Ketovaleric acid

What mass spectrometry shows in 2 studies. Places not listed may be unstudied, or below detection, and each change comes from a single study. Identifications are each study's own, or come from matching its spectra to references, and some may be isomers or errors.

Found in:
* U2OS cells (Homo sapiens) | 1 study
* heart (Mus musculus) | 1 study
* kidney (Mus musculus) | 1 study
* liver (Mus musculus) | 1 study
* lung (Mus musculus) | 1 study
* spleen (Mus musculus) | 1 study

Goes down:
* human U2OS PRDX1 knockout cells vs human U2OS osteosarcoma cells; PRDX1 knockout vs wild type, both untreated: 1.8x (n=3)
* human U2OS PRDX1 knockout cells; etoposide (3 h, no release) vs untreated in PRDX1 knockout: 1.7x (n=3)